## Pseudomonas putida sbp-I – Sulfate ABC transporter [Q88EZ5]

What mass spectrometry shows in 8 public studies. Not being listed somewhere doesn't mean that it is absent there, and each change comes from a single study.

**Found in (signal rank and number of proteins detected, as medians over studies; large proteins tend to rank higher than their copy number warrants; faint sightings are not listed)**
cultured cells	#580 of 2100 (8 studies, middle half 500 to 750)

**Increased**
CRISPRi PP_0368+PP_0528+PP_0812 vs control strain [Pseudomonas putida KT2440 CRISPRi strains engineered for isoprenol production]: 1.7× (n=3)
CRISPRi PP_0368+PP_0812+PP_0813+PP_0815 vs control strain [Pseudomonas putida KT2440 CRISPRi strains engineered for isoprenol production]: 1.6× (n=3)
CRISPRi PP_0368+PP_0812+PP_0815+PP_2136 vs control strain [Pseudomonas putida KT2440 CRISPRi strains engineered for isoprenol production]: 1.5× (n=3)
CRISPRi PP_0812+PP_0813 vs control strain [Pseudomonas putida KT2440 CRISPRi strains engineered for isoprenol production]: 1.7× (n=3); this study has 3 more such comparisons

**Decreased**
L-malate added to D-alanine vs D-alanine alone [engineered Pseudomonas putida KT2440 strain grown in M9 minimal medium]: 1.9× (n=3)
0.5 uM PQQ vs DMSO, start-phase culture [Pseudomonas putida KT2440 cells]: 1.6× (n=4)
50 uM PQQ vs DMSO, start-phase culture [Pseudomonas putida KT2440 cells]: 2.3× (n=4)